PXDNL (Probable oxidoreductase PXDNL), Homo sapiens

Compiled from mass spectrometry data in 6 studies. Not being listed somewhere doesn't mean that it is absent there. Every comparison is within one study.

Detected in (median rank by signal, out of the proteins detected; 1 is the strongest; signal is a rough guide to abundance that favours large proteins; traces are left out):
decidua; rank 940 of 1900 (1 study)
SaOS-2 cells; rank 2900 of 7000 (1 study)
right atrium; rank 3000 of 5200 (1 study)
left ventricle; rank 4300 of 6700 (2 studies, 3900 to 4600)

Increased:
formalin-fixed paraffin-embedded endomyocardial biopsies from human heart; ATTR amyloidosis vs AL amyloidosis: 1.8-fold (n=28)